# HSPB3 – Heat shock protein beta-3, Homo sapiens

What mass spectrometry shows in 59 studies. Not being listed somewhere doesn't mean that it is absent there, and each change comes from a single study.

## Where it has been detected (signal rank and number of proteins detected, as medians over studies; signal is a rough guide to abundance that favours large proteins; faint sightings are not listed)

* interventricular septum; #640 of 5400 (1 study)
* right atrial appendage; #660 of 3900 (1 study)
* type 2 skeletal muscle fibers; #470 of 1900 (1 study)
* soleus muscle; #810 of 4700 (2 studies, 440 to 1200)
* type 1 skeletal muscle fibers; #620 of 1900 (1 study)
* skeletal muscle; #670 of 2100 (15 studies, middle half 600 to 1100)
* skeletal muscle fibers; #680 of 2200 (7 studies, 170 to 1000)
* left atrial appendage; #730 of 2200 (1 study)
* right atrium; #1100 of 5200 (2 studies, 970 to 1300)
* left atrium; #1200 of 5300 (1 study)
* left ventricle; #1200 of 5000 (5 studies, 1100 to 1300)
* heart; #1100 of 4300 (2 studies, 670 to 1600)
* heart left ventricle; #1300 of 4300 (4 studies, 420 to 1700)
* cardiac organoids; #1400 of 5200 (2 studies, 930 to 1900)
* myocardium; #1100 of 2800 (1 study)
* stem cell-derived cardiomyocyte aggregates; #1400 of 4000 (1 study)
* muscle-tendon tissue; #1300 of 3000 (1 study)
* left ventricle myocardium; #1300 of 2700 (2 studies, 780 to 1800)
* iPSC-derived cardiomyocytes; #1900 of 4600 (4 studies, 730 to 2800)
* skull; #2100 of 5100 (1 study)
* anterior lens capsule; #2200 of 5500 (1 study)
* myotubes; #1500 of 2500 (1 study)
* cardiac microtissue; #1900 of 3300 (1 study)

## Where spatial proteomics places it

* cytosol; SGBS adipocytes, SGBS preadipocytes

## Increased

* rosiglitazone vs solvent control, in adipocytes differentiated in culture from stromal vascular fraction cells of human subcutaneous adipose tissue: 3.4x (n=7)
* differentiation day 1 (24 h) vs proliferating myoblasts (day -1), in immortalized human KM155C25 skeletal muscle satellite cells: 1.4x (n=3)
* differentiation day 2 (48 h) vs proliferating myoblasts (day -1), in immortalized human KM155C25 skeletal muscle satellite cells: 2x (n=3)
* differentiation day 3 (72 h) vs proliferating myoblasts (day -1), in immortalized human KM155C25 skeletal muscle satellite cells: 4x (n=3)
* differentiation day 4 (96 h) vs proliferating myoblasts (day -1), in immortalized human KM155C25 skeletal muscle satellite cells: 5.1x (n=3)
* aortic valve stenosis vs mitral valve regurgitation, in left ventricular myocardial tissue of human adults: 1.6x (n=17)
* IGF1 supplementation vs none, day 3 of differentiation, in primary human myotubes differentiated in culture from skeletal muscle myoblasts in serum-free medium: 2.1x (n=4)
* IGF1 supplementation vs none, day 5 of differentiation, in primary human myotubes differentiated in culture from skeletal muscle myoblasts in serum-free medium: 1.6x (n=4)
* day 10 vs day 1 of differentiation, without IGF1, in primary human myotubes differentiated in culture from skeletal muscle myoblasts in serum-free medium: 7.9x (n=4)
* day 10 vs day 1 of differentiation, with IGF1, in primary human myotubes differentiated in culture from skeletal muscle myoblasts in serum-free medium: 10x (n=4)
* HFrEF without right ventricular dysfunction vs non-failing donor hearts, in right ventricular myocardium of human hearts: 1.7x (n=10)
* HFrEF with right ventricular dysfunction vs non-failing donor hearts, in right ventricular myocardium of human hearts: 2.2x (n=10)

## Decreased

* adrenocortical tumour vs normal adrenal tissue, in adrenal gland tissue from children: 1.5x (n=32)
* iPSC 201B7 vs parental dermal fibroblasts, in human induced pluripotent stem cells 201B7 vs human dermal fibroblasts HDF1388 in culture: quantified only in Fibroblasts (n=3)